**cds1 (L-cysteine desulfhydrase Cds1) in Pseudomonas aeruginosa**

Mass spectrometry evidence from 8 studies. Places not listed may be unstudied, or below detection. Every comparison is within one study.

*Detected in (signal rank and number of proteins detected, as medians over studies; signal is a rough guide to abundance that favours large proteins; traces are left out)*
  cultured cells (Pseudomonas aeruginosa with Pseudomonas phage WCHPA-P1)  rank 850 of 3400 (1 study)
  cultured cells  rank 1300 of 2800 (7 studies, 490 to 1500)
  intracellular in epithelial cells (Pseudomonas aeruginosa with Homo sapiens)  rank 2900 of 4200 (1 study)

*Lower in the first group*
  Pseudomonas aeruginosa cultured in LB medium to early stationary phase | oxaborole-resistant mutant 7 vs wild type | 1.6-fold (n=4)
  Pseudomonas aeruginosa cultured in LB medium to early stationary phase | oxaborole-resistant mutant 11 vs wild type | 1.8-fold (n=4)